PA14_05020 (Uncharacterized protein) in Pseudomonas aeruginosa

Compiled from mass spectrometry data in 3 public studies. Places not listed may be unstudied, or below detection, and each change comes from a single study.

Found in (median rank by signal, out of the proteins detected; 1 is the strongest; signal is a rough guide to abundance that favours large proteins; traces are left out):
• pellicle biofilm  rank 850 of 1800 (1 study)
• cultured cells  rank 1600 of 3300 (2 studies, 1600 to 1700)

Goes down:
• nutrient-replete growth vs 48 h nitrogen starvation, in Pseudomonas aeruginosa UCBPP-PA14 cells in MOPS minimal medium: 7.1x (n=4)
• 3 h vs 1 h of growth, in Pseudomonas aeruginosa PA14 liquid cultures: 3.6x (n=4)
• 6 h vs 1 h of growth, in Pseudomonas aeruginosa PA14 liquid cultures: 3.8x (n=4)